Relative vitamin composition of untreated human OVCAR8 ovarian cancer cells

OVCAR8 is a human ovarian cancer cell line, widely used as a model of high-grade serous ovarian carcinoma. These untreated cells served as controls in a study of new aldehyde dehydrogenase (ALDH) inhibitors. Before sampling, their medium was swapped for glucose-free medium supplemented with 13C-labelled glucose. A targeted vitamin panel was then measured in the cells.

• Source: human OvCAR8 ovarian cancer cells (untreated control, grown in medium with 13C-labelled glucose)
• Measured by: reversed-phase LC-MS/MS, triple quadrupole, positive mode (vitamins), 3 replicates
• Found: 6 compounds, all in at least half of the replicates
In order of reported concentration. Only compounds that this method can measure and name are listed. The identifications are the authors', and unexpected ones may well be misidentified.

| rank | metabolite |
| --- | --- |
| 1 | Nicotinic acid |
| 2 | Biotin |
| 3 | Pyridoxine |
| 4 | Pantothenic acid |
| 5 | Thiamine |
| 6 | Riboflavin |